# Polar metabolites in magnetically purified Plasmodium falciparum Dd2-infected human red blood cells

Human red blood cells infected with late trophozoite-stage Plasmodium falciparum of the wild-type Dd2 line were magnetically enriched, which works because the parasite's haemozoin pigment makes infected cells paramagnetic. The enriched cells were then held for 10 hours in serum-free RPMI before polar metabolites were extracted and measured by HILIC LC-MS in positive ion mode. The study concerns the Adaptive Proline Response, a rise in intracellular proline that lets the parasite resist halofuginone and other proline-competitive inhibitors of prolyl-tRNA synthetase. This sample is the unmodified parental line.

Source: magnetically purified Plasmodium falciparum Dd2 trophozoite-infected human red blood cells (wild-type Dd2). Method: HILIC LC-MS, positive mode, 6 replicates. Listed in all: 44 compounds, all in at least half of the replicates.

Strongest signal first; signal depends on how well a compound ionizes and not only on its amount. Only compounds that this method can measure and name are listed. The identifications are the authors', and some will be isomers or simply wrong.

- Spermidine
- Phosphocholine
- Choline
- Arginine
- Betaine
- Thiamine
- CAR 2:0
- Histidine
- Lysine
- Pipecolic acid
- Creatine
- Glutamine
- ADMA
- Pyroglutamic acid
- Aspartic acid
- Cytosine
- S-Adenosylmethionine
- Ornithine
- CAR 18:0
- Valine
- NMMA
- 5'-Methylthioadenosine
- Tyrosine
- SDMA
- CAR DC 3:0;Me
- Alanine
- CAR 18:1
- Tryptophan
- Methionine
- CAR 3:0
- Adenosine
- Threonine
- Serine
- CAR 4:0
- Dimethylglycine
- CAR 4:0;OH
- CAR 5:0
- Sarcosine
- Creatinine
- Taurine
- Methionine sulfoxide
- CAR 20:0
- Citrulline
- Acetylcholine

Spermidine, phosphocholine and choline give the strongest signals, consistent with the parasite's active polyamine synthesis and its heavy use of choline to build phosphatidylcholine membranes for growth. Because the material is whole infected red cells, host-cell metabolites such as carnitines and creatine are mixed with those of the parasite.